# Schizosaccharomyces pombe cds1 – Serine/threonine-protein kinase cds1 [Q09170]

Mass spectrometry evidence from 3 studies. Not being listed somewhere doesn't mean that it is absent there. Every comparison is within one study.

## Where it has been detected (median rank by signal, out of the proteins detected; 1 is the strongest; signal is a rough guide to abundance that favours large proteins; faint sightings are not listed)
cultured cells: no. 1800 of 3000 (2 studies, 1500 to 2000)

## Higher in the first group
phosphate-free medium for 4 h vs before starvation, in Schizosaccharomyces pombe whole-cell lysates: 1.5-fold
phosphate-free medium for 8 h vs before starvation, in Schizosaccharomyces pombe whole-cell lysates: 2.1-fold
phosphate-free medium for 12 h vs before starvation, in Schizosaccharomyces pombe whole-cell lysates: 2-fold
phosphate-free medium for 24 h vs before starvation, in Schizosaccharomyces pombe whole-cell lysates: 2.3-fold